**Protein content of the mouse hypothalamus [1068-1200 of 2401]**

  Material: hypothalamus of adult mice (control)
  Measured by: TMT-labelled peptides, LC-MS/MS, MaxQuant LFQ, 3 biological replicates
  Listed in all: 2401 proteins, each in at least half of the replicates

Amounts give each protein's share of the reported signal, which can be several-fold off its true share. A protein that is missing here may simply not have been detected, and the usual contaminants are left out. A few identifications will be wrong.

{"Rank": 1068, "Gene name": "Kcnab2", "Protein": "Voltage-gated potassium channel subunit beta-2", "Amount (%)": 0.013, "Detected in": "3/3"}
{"Rank": 1069, "Gene name": "Eef1d", "Protein": "Elongation factor 1-delta", "Amount (%)": 0.013, "Detected in": "3/3"}
{"Rank": 1070, "Gene name": "Q8C3W1", "Protein": "Uncharacterized protein C1orf198 homolog", "Amount (%)": 0.013, "Detected in": "3/3"}
{"Rank": 1071, "Gene name": "Vps29", "Protein": "Vacuolar protein sorting-associated protein 29", "Amount (%)": 0.013, "Detected in": "3/3"}
{"Rank": 1072, "Gene name": "Pcbd1", "Protein": "Pterin-4-alpha-carbinolamine dehydratase", "Amount (%)": 0.013, "Detected in": "3/3"}
{"Rank": 1073, "Gene name": "Smap1", "Protein": "Stromal membrane-associated protein 1", "Amount (%)": 0.013, "Detected in": "3/3"}
{"Rank": 1074, "Gene name": "Cst3", "Protein": "Cystatin-C", "Amount (%)": 0.013, "Detected in": "3/3"}
{"Rank": 1075, "Gene name": "Sparcl1", "Protein": "SPARC-like protein 1", "Amount (%)": 0.013, "Detected in": "3/3"}
{"Rank": 1076, "Gene name": "Erp29", "Protein": "Endoplasmic reticulum resident protein 29", "Amount (%)": 0.013, "Detected in": "3/3"}
{"Rank": 1077, "Gene name": "Snx1", "Protein": "Sorting nexin-1", "Amount (%)": 0.013, "Detected in": "3/3"}
{"Rank": 1078, "Gene name": "Strap", "Protein": "Serine-threonine kinase receptor-associated protein", "Amount (%)": 0.013, "Detected in": "3/3"}
{"Rank": 1079, "Gene name": "Dync1li2", "Protein": "Cytoplasmic dynein 1 light intermediate chain 2", "Amount (%)": 0.013, "Detected in": "3/3"}
{"Rank": 1080, "Gene name": "Dbnl", "Protein": "Drebrin-like protein", "Amount (%)": 0.013, "Detected in": "3/3"}
{"Rank": 1081, "Gene name": "Gna13", "Protein": "Guanine nucleotide-binding protein subunit alpha-13", "Amount (%)": 0.013, "Detected in": "3/3"}
{"Rank": 1082, "Gene name": "Rpl35a", "Protein": "Large ribosomal subunit protein eL33", "Amount (%)": 0.013, "Detected in": "3/3"}
{"Rank": 1083, "Gene name": "Fbxo2", "Protein": "F-box only protein 2", "Amount (%)": 0.013, "Detected in": "3/3"}
{"Rank": 1084, "Gene name": "Adprh", "Protein": "ADP-ribosylhydrolase ARH1", "Amount (%)": 0.013, "Detected in": "3/3"}
{"Rank": 1085, "Gene name": "Dlg2", "Protein": "Disks large homolog 2", "Amount (%)": 0.013, "Detected in": "3/3"}
{"Rank": 1086, "Gene name": "Acsl6", "Protein": "Long-chain-fatty-acid--CoA ligase 6", "Amount (%)": 0.013, "Detected in": "3/3"}
{"Rank": 1087, "Gene name": "Rpl27", "Protein": "Large ribosomal subunit protein eL27", "Amount (%)": 0.013, "Detected in": "3/3"}
{"Rank": 1088, "Gene name": "Ppp1r9b", "Protein": "Neurabin-2", "Amount (%)": 0.013, "Detected in": "3/3"}
{"Rank": 1089, "Gene name": "Atp6ap2", "Protein": "Renin receptor", "Amount (%)": 0.013, "Detected in": "3/3"}
{"Rank": 1090, "Gene name": "Endod1", "Protein": "Endonuclease domain-containing 1 protein", "Amount (%)": 0.013, "Detected in": "3/3"}
{"Rank": 1091, "Gene name": "Acyp2", "Protein": "Acylphosphatase-2", "Amount (%)": 0.013, "Detected in": "3/3"}
{"Rank": 1092, "Gene name": "Gars1", "Protein": "Glycine--tRNA ligase", "Amount (%)": 0.013, "Detected in": "3/3"}
{"Rank": 1093, "Gene name": "Btf3l4", "Protein": "Transcription factor BTF3 homolog 4", "Amount (%)": 0.013, "Detected in": "3/3"}
{"Rank": 1094, "Gene name": "Psmc2", "Protein": "26S proteasome regulatory subunit 7", "Amount (%)": 0.013, "Detected in": "3/3"}
{"Rank": 1095, "Gene name": "Clic4", "Protein": "Chloride intracellular channel protein 4", "Amount (%)": 0.012, "Detected in": "3/3"}
{"Rank": 1096, "Gene name": "Gabrb2", "Protein": "Gamma-aminobutyric acid receptor subunit beta-2", "Amount (%)": 0.012, "Detected in": "3/3"}
{"Rank": 1097, "Gene name": "Gaa", "Protein": "Lysosomal alpha-glucosidase", "Amount (%)": 0.012, "Detected in": "3/3"}
{"Rank": 1098, "Gene name": "Nrxn3", "Protein": "Neurexin-3", "Amount (%)": 0.012, "Detected in": "3/3"}
{"Rank": 1099, "Gene name": "Pgm2l1", "Protein": "Glucose 1,6-bisphosphate synthase", "Amount (%)": 0.012, "Detected in": "3/3"}
{"Rank": 1100, "Gene name": "Stam", "Protein": "Signal transducing adapter molecule 1", "Amount (%)": 0.012, "Detected in": "3/3"}
{"Rank": 1101, "Gene name": "Ppp3cb", "Protein": "Serine/threonine-protein phosphatase 2B catalytic subunit beta isoform", "Amount (%)": 0.012, "Detected in": "3/3"}
{"Rank": 1102, "Gene name": "Baiap3", "Protein": "BAI1-associated protein 3", "Amount (%)": 0.012, "Detected in": "3/3"}
{"Rank": 1103, "Gene name": "Lta4h", "Protein": "Leukotriene A-4 hydrolase", "Amount (%)": 0.012, "Detected in": "3/3"}
{"Rank": 1104, "Gene name": "Clpp", "Protein": "ATP-dependent Clp protease proteolytic subunit, mitochondrial", "Amount (%)": 0.012, "Detected in": "3/3"}
{"Rank": 1105, "Gene name": "Ppp1r2", "Protein": "Protein phosphatase inhibitor 2", "Amount (%)": 0.012, "Detected in": "3/3"}
{"Rank": 1106, "Gene name": "Adissp", "Protein": "Adipose-secreted signaling protein", "Amount (%)": 0.012, "Detected in": "3/3"}
{"Rank": 1107, "Gene name": "Rps10", "Protein": "Small ribosomal subunit protein eS10", "Amount (%)": 0.012, "Detected in": "3/3"}
{"Rank": 1108, "Gene name": "Ndrg4", "Protein": "Protein NDRG4", "Amount (%)": 0.012, "Detected in": "3/3"}
{"Rank": 1109, "Gene name": "Eif5", "Protein": "Eukaryotic translation initiation factor 5", "Amount (%)": 0.012, "Detected in": "3/3"}
{"Rank": 1110, "Gene name": "Psma3", "Protein": "Proteasome subunit alpha type-3", "Amount (%)": 0.012, "Detected in": "3/3"}
{"Rank": 1111, "Gene name": "Naxd", "Protein": "ATP-dependent (S)-NAD(P)H-hydrate dehydratase", "Amount (%)": 0.012, "Detected in": "3/3"}
{"Rank": 1112, "Gene name": "C2cd4c", "Protein": "C2 calcium-dependent domain-containing protein 4C", "Amount (%)": 0.012, "Detected in": "3/3"}
{"Rank": 1113, "Gene name": "Rpl37a", "Protein": "Large ribosomal subunit protein eL43", "Amount (%)": 0.012, "Detected in": "3/3"}
{"Rank": 1114, "Gene name": "Ube2v1", "Protein": "Ubiquitin-conjugating enzyme E2 variant 1", "Amount (%)": 0.012, "Detected in": "3/3"}
{"Rank": 1115, "Gene name": "Ahcyl2", "Protein": "Putative adenosylhomocysteinase 3", "Amount (%)": 0.012, "Detected in": "3/3"}
{"Rank": 1116, "Gene name": "Adss2", "Protein": "Adenylosuccinate synthetase isozyme 2", "Amount (%)": 0.012, "Detected in": "3/3"}
{"Rank": 1117, "Gene name": "Rnh1", "Protein": "Ribonuclease inhibitor", "Amount (%)": 0.012, "Detected in": "3/3"}
{"Rank": 1118, "Gene name": "Pip4k2b", "Protein": "Phosphatidylinositol 5-phosphate 4-kinase type-2 beta", "Amount (%)": 0.012, "Detected in": "3/3"}
{"Rank": 1119, "Gene name": "Chordc1", "Protein": "Cysteine and histidine-rich domain-containing protein 1", "Amount (%)": 0.012, "Detected in": "3/3"}
{"Rank": 1120, "Gene name": "Ech1", "Protein": "Delta(3,5)-Delta(2,4)-dienoyl-CoA isomerase, mitochondrial", "Amount (%)": 0.012, "Detected in": "3/3"}
{"Rank": 1121, "Gene name": "Dars1", "Protein": "Aspartate--tRNA ligase, cytoplasmic", "Amount (%)": 0.012, "Detected in": "3/3"}
{"Rank": 1122, "Gene name": "Zw10", "Protein": "Centromere/kinetochore protein zw10 homolog", "Amount (%)": 0.012, "Detected in": "3/3"}
{"Rank": 1123, "Gene name": "Nf1", "Protein": "Neurofibromin", "Amount (%)": 0.012, "Detected in": "3/3"}
{"Rank": 1124, "Gene name": "Blmh", "Protein": "Bleomycin hydrolase", "Amount (%)": 0.012, "Detected in": "3/3"}
{"Rank": 1125, "Gene name": "Adam23", "Protein": "Disintegrin and metalloproteinase domain-containing protein 23", "Amount (%)": 0.012, "Detected in": "3/3"}
{"Rank": 1126, "Gene name": "Pgp", "Protein": "Glycerol-3-phosphate phosphatase", "Amount (%)": 0.012, "Detected in": "3/3"}
{"Rank": 1127, "Gene name": "Septin9", "Protein": "Septin-9", "Amount (%)": 0.012, "Detected in": "3/3"}
{"Rank": 1128, "Gene name": "Hnrnpdl", "Protein": "Heterogeneous nuclear ribonucleoprotein D-like", "Amount (%)": 0.012, "Detected in": "3/3"}
{"Rank": 1129, "Gene name": "Txndc17", "Protein": "Thioredoxin domain-containing protein 17", "Amount (%)": 0.012, "Detected in": "3/3"}
{"Rank": 1130, "Gene name": "Serpina1d", "Protein": "Alpha-1-antitrypsin 1-4", "Amount (%)": 0.012, "Detected in": "3/3"}
{"Rank": 1131, "Gene name": "Ppa2", "Protein": "Inorganic pyrophosphatase 2, mitochondrial", "Amount (%)": 0.012, "Detected in": "3/3"}
{"Rank": 1132, "Gene name": "Psmc5", "Protein": "26S proteasome regulatory subunit 8", "Amount (%)": 0.012, "Detected in": "3/3"}
{"Rank": 1133, "Gene name": "Pam", "Protein": "Peptidyl-glycine alpha-amidating monooxygenase", "Amount (%)": 0.012, "Detected in": "3/3"}
{"Rank": 1134, "Gene name": "Mtnd4", "Protein": "NADH-ubiquinone oxidoreductase chain 4", "Amount (%)": 0.012, "Detected in": "3/3"}
{"Rank": 1135, "Gene name": "Nono", "Protein": "Non-POU domain-containing octamer-binding protein", "Amount (%)": 0.012, "Detected in": "3/3"}
{"Rank": 1136, "Gene name": "Macf1", "Protein": "Microtubule-actin cross-linking factor 1, isoforms 1/2/3/4", "Amount (%)": 0.012, "Detected in": "3/3"}
{"Rank": 1137, "Gene name": "Itih3", "Protein": "Inter-alpha-trypsin inhibitor heavy chain H3", "Amount (%)": 0.012, "Detected in": "3/3"}
{"Rank": 1138, "Gene name": "Hnrnpm", "Protein": "Heterogeneous nuclear ribonucleoprotein M", "Amount (%)": 0.012, "Detected in": "3/3"}
{"Rank": 1139, "Gene name": "Ap3d1", "Protein": "AP-3 complex subunit delta-1", "Amount (%)": 0.012, "Detected in": "3/3"}
{"Rank": 1140, "Gene name": "Nudt10/Nudt11/Nudt4", "Protein": "Diphosphoinositol polyphosphate phosphohydrolase 3-alpha", "Amount (%)": 0.012, "Detected in": "3/3"}
{"Rank": 1141, "Gene name": "Vcan", "Protein": "Versican core protein", "Amount (%)": 0.012, "Detected in": "3/3"}
{"Rank": 1142, "Gene name": "Gabbr1", "Protein": "Gamma-aminobutyric acid type B receptor subunit 1", "Amount (%)": 0.012, "Detected in": "3/3"}
{"Rank": 1143, "Gene name": "Rbbp9", "Protein": "Serine hydrolase RBBP9", "Amount (%)": 0.012, "Detected in": "3/3"}
{"Rank": 1144, "Gene name": "Eci1", "Protein": "Enoyl-CoA delta isomerase 1, mitochondrial", "Amount (%)": 0.012, "Detected in": "3/3"}
{"Rank": 1145, "Gene name": "Cd82", "Protein": "CD82 antigen", "Amount (%)": 0.012, "Detected in": "3/3"}
{"Rank": 1146, "Gene name": "Nudc", "Protein": "Nuclear migration protein nudC", "Amount (%)": 0.012, "Detected in": "3/3"}
{"Rank": 1147, "Gene name": "Pip5k1c", "Protein": "Phosphatidylinositol 4-phosphate 5-kinase type-1 gamma", "Amount (%)": 0.012, "Detected in": "3/3"}
{"Rank": 1148, "Gene name": "Cntnap1", "Protein": "Contactin-associated protein 1", "Amount (%)": 0.012, "Detected in": "3/3"}
{"Rank": 1149, "Gene name": "Hibadh", "Protein": "3-hydroxyisobutyrate dehydrogenase, mitochondrial", "Amount (%)": 0.012, "Detected in": "3/3"}
{"Rank": 1150, "Gene name": "Rpl27a", "Protein": "Large ribosomal subunit protein uL15", "Amount (%)": 0.012, "Detected in": "3/3"}
{"Rank": 1151, "Gene name": "Rpn2", "Protein": "Dolichyl-diphosphooligosaccharide--protein glycosyltransferase subunit 2", "Amount (%)": 0.012, "Detected in": "3/3"}
{"Rank": 1152, "Gene name": "Gpr37l1", "Protein": "G-protein coupled receptor 37-like 1", "Amount (%)": 0.012, "Detected in": "3/3"}
{"Rank": 1153, "Gene name": "Cnbp", "Protein": "CCHC-type zinc finger nucleic acid binding protein", "Amount (%)": 0.012, "Detected in": "3/3"}
{"Rank": 1154, "Gene name": "Dync1i1", "Protein": "Cytoplasmic dynein 1 intermediate chain 1", "Amount (%)": 0.012, "Detected in": "3/3"}
{"Rank": 1155, "Gene name": "Rpl21", "Protein": "Large ribosomal subunit protein eL21", "Amount (%)": 0.012, "Detected in": "3/3"}
{"Rank": 1156, "Gene name": "Rps11", "Protein": "Small ribosomal subunit protein uS17", "Amount (%)": 0.012, "Detected in": "3/3"}
{"Rank": 1157, "Gene name": "Psmd13", "Protein": "26S proteasome non-ATPase regulatory subunit 13", "Amount (%)": 0.012, "Detected in": "3/3"}
{"Rank": 1158, "Gene name": "Isoc2a", "Protein": "Isochorismatase domain-containing protein 2A", "Amount (%)": 0.012, "Detected in": "3/3"}
{"Rank": 1159, "Gene name": "Syt2", "Protein": "Synaptotagmin-2", "Amount (%)": 0.012, "Detected in": "3/3"}
{"Rank": 1160, "Gene name": "Psmd11", "Protein": "26S proteasome non-ATPase regulatory subunit 11", "Amount (%)": 0.012, "Detected in": "3/3"}
{"Rank": 1161, "Gene name": "Coro2b", "Protein": "Coronin-2B", "Amount (%)": 0.012, "Detected in": "3/3"}
{"Rank": 1162, "Gene name": "Thnsl1", "Protein": "Threonine synthase-like 1", "Amount (%)": 0.012, "Detected in": "3/3"}
{"Rank": 1163, "Gene name": "Btbd17", "Protein": "BTB/POZ domain-containing protein 17", "Amount (%)": 0.012, "Detected in": "3/3"}
{"Rank": 1164, "Gene name": "Tmed10", "Protein": "Transmembrane emp24 domain-containing protein 10", "Amount (%)": 0.012, "Detected in": "3/3"}
{"Rank": 1165, "Gene name": "Synj2bp", "Protein": "Synaptojanin-2-binding protein", "Amount (%)": 0.012, "Detected in": "3/3"}
{"Rank": 1166, "Gene name": "Cmas", "Protein": "N-acylneuraminate cytidylyltransferase", "Amount (%)": 0.012, "Detected in": "3/3"}
{"Rank": 1167, "Gene name": "Srsf2", "Protein": "Serine/arginine-rich splicing factor 2", "Amount (%)": 0.012, "Detected in": "3/3"}
{"Rank": 1168, "Gene name": "Trim2", "Protein": "Tripartite motif-containing protein 2", "Amount (%)": 0.012, "Detected in": "3/3"}
{"Rank": 1169, "Gene name": "Mtx2", "Protein": "Metaxin-2", "Amount (%)": 0.012, "Detected in": "3/3"}
{"Rank": 1170, "Gene name": "Pdia6", "Protein": "Protein disulfide-isomerase A6", "Amount (%)": 0.012, "Detected in": "3/3"}
{"Rank": 1171, "Gene name": "Pak3", "Protein": "Serine/threonine-protein kinase PAK 3", "Amount (%)": 0.011, "Detected in": "3/3"}
{"Rank": 1172, "Gene name": "Snrpd2", "Protein": "Small nuclear ribonucleoprotein Sm D2", "Amount (%)": 0.011, "Detected in": "3/3"}
{"Rank": 1173, "Gene name": "Add3", "Protein": "Gamma-adducin", "Amount (%)": 0.011, "Detected in": "3/3"}
{"Rank": 1174, "Gene name": "Lonp1", "Protein": "Lon protease homolog, mitochondrial", "Amount (%)": 0.011, "Detected in": "3/3"}
{"Rank": 1175, "Gene name": "Chmp4b", "Protein": "Charged multivesicular body protein 4b", "Amount (%)": 0.011, "Detected in": "3/3"}
{"Rank": 1176, "Gene name": "Dclk1", "Protein": "Serine/threonine-protein kinase DCLK1", "Amount (%)": 0.011, "Detected in": "3/3"}
{"Rank": 1177, "Gene name": "Pde2a", "Protein": "cGMP-dependent 3',5'-cyclic phosphodiesterase", "Amount (%)": 0.011, "Detected in": "3/3"}
{"Rank": 1178, "Gene name": "Etfdh", "Protein": "Electron transfer flavoprotein-ubiquinone oxidoreductase, mitochondrial", "Amount (%)": 0.011, "Detected in": "3/3"}
{"Rank": 1179, "Gene name": "Pfdn6", "Protein": "Prefoldin subunit 6", "Amount (%)": 0.011, "Detected in": "3/3"}
{"Rank": 1180, "Gene name": "Pacsin2", "Protein": "Protein kinase C and casein kinase substrate in neurons protein 2", "Amount (%)": 0.011, "Detected in": "3/3"}
{"Rank": 1181, "Gene name": "Me1", "Protein": "NADP-dependent malic enzyme", "Amount (%)": 0.011, "Detected in": "3/3"}
{"Rank": 1182, "Gene name": "Kiaa0513", "Protein": "Uncharacterized protein KIAA0513", "Amount (%)": 0.011, "Detected in": "3/3"}
{"Rank": 1183, "Gene name": "Tmx4", "Protein": "Thioredoxin-related transmembrane protein 4", "Amount (%)": 0.011, "Detected in": "3/3"}
{"Rank": 1184, "Gene name": "Myh9", "Protein": "Myosin-9", "Amount (%)": 0.011, "Detected in": "3/3"}
{"Rank": 1185, "Gene name": "Nbea", "Protein": "Neurobeachin", "Amount (%)": 0.011, "Detected in": "3/3"}
{"Rank": 1186, "Gene name": "Pals2", "Protein": "Protein PALS2", "Amount (%)": 0.011, "Detected in": "3/3"}
{"Rank": 1187, "Gene name": "Aldh1a1", "Protein": "Aldehyde dehydrogenase 1A1", "Amount (%)": 0.011, "Detected in": "3/3"}
{"Rank": 1188, "Gene name": "Erp44", "Protein": "Endoplasmic reticulum resident protein 44", "Amount (%)": 0.011, "Detected in": "3/3"}
{"Rank": 1189, "Gene name": "Pcp4l1", "Protein": "Purkinje cell protein 4-like protein 1", "Amount (%)": 0.011, "Detected in": "2/3"}
{"Rank": 1190, "Gene name": "Ssb", "Protein": "Lupus La protein homolog", "Amount (%)": 0.011, "Detected in": "3/3"}
{"Rank": 1191, "Gene name": "Psmc1", "Protein": "26S proteasome regulatory subunit 4", "Amount (%)": 0.011, "Detected in": "3/3"}
{"Rank": 1192, "Gene name": "Rab18", "Protein": "Ras-related protein Rab-18", "Amount (%)": 0.011, "Detected in": "3/3"}
{"Rank": 1193, "Gene name": "Gps1", "Protein": "COP9 signalosome complex subunit 1", "Amount (%)": 0.011, "Detected in": "3/3"}
{"Rank": 1194, "Gene name": "Arfgap1", "Protein": "ADP-ribosylation factor GTPase-activating protein 1", "Amount (%)": 0.011, "Detected in": "3/3"}
{"Rank": 1195, "Gene name": "Sar1a", "Protein": "Small COPII coat GTPase SAR1A", "Amount (%)": 0.011, "Detected in": "3/3"}
{"Rank": 1196, "Gene name": "Nrcam", "Protein": "Neuronal cell adhesion molecule", "Amount (%)": 0.011, "Detected in": "3/3"}
{"Rank": 1197, "Gene name": "Khsrp", "Protein": "Far upstream element-binding protein 2", "Amount (%)": 0.011, "Detected in": "3/3"}
{"Rank": 1198, "Gene name": "Mtcl3", "Protein": "Microtubule cross-linking factor 3", "Amount (%)": 0.011, "Detected in": "3/3"}
{"Rank": 1199, "Gene name": "Map1s", "Protein": "Microtubule-associated protein 1S", "Amount (%)": 0.011, "Detected in": "3/3"}
{"Rank": 1200, "Gene name": "Uba2", "Protein": "SUMO-activating enzyme subunit 2", "Amount (%)": 0.011, "Detected in": "3/3"}